# Sus scrofa TUFM (Elongation factor Tu) [F1RFI1]

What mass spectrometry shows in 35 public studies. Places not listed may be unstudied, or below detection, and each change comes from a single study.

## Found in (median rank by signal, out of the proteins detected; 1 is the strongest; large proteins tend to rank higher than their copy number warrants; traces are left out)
- right ventricle — #64 of 5000 (1 study)
- left ventricle — #68 of 5000 (1 study)
- left atrium — #78 of 5200 (1 study)
- anterior pituitary cells — #96 of 6400 (1 study)
- right atrium — #93 of 5200 (1 study)
- cecum — #92 of 3500 (1 study)
- pancreatic ductal organoids — #160 of 8300 (1 study)
- granulosa cells — #120 of 3700 (2 studies, 48 to 200)
- longissimus dorsi muscle — #150 of 5100 (1 study)
- proximal colon — #130 of 3500 (1 study)
- caudate nucleus — #160 of 5100 (1 study)
- duodenum — #130 of 3500 (1 study)
- bladder urothelium — #57 of 490 (1 study)
- cerebral cortex — #180 of 4600 (1 study)
- kidney — #160 of 3300 (1 study)
- distal colon — #160 of 3200 (1 study)
- jejunum — #170 of 3500 (1 study)
- stomach pylorus — #160 of 3000 (1 study)
- heart left ventricle — #140 of 2400 (2 studies, 110 to 170)
- IPEC-J2 cells (Sus scrofa with Salmonella enterica) — #170 of 2100 (1 study)
- heart — #190 of 2400 (1 study)
- IPEC-J2 cells — #180 of 2000 (1 study)
- heart — #150 of 1400 (1 study)
- stomach fundus — #200 of 2400 (1 study)
- ileum — #250 of 3300 (1 study)
- liver — #280 of 3700 (2 studies, 170 to 390)
- peripheral blood mononuclear cells — #250 of 2800 (1 study)
- skeletal muscle — #200 of 1900 (2 studies, 160 to 240)
- endometrium — #380 of 5100 (1 study)
- pancreas — #440 of 6500 (2 studies, 380 to 490)
- glomerulus — #220 of 1400 (1 study)
- airway leukocytes — #340 of 2400 (1 study)
- jejunum — #280 of 1300 (1 study)
- vocal fold — #320 of 1600 (1 study)
- lung — #520 of 4200 (2 studies, 350 to 700)
- jejunum (Sus scrofa domesticus with Porcine epidemic diarrhea virus) — #300 of 1300 (1 study)
- lung — #460 of 2800 (2 studies, 370 to 560)
- lung lower lobe — #540 of 3200 (1 study)
- lung upper lobe — #520 of 2900 (1 study)
- artery — #450 of 2100 (1 study)
- breast — #470 of 2200 (1 study)
- small intestine submucosa — #410 of 1300 (1 study)
- sperm — #910 of 1700 (1 study)
- fermented sausage (Sus scrofa with Lactococcus lactis) — #1200 of 1900 (1 study)

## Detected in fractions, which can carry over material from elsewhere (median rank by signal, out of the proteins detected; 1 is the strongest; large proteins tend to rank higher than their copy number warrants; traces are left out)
- stomach, extracellular matrix — #150 of 560 (1 study)
- liver, microsomes — #340 of 1800 (1 study)
- breast, decellularized extracellular matrix — #310 of 1300 (1 study)
- kidney, cytosol — #420 of 1600 (1 study)
- artery, decellularized extracellular matrix — #540 of 2400 (1 study)

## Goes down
- longissimus dorsi muscle of large-body Lijiang pigs | 6 months vs 0 months old, large-body Lijiang pigs | 2× (n=3)
- longissimus dorsi muscle of small-body Lijiang pigs | 6 months vs 0 months old, small-body Lijiang pigs | 2.8× (n=3)
- skeletal muscle (tibialis cranialis) of 3.5-month-old pigs | Duchenne muscular dystrophy model (DMD exon 52 deletion) vs wild type | 1.5× (n=3)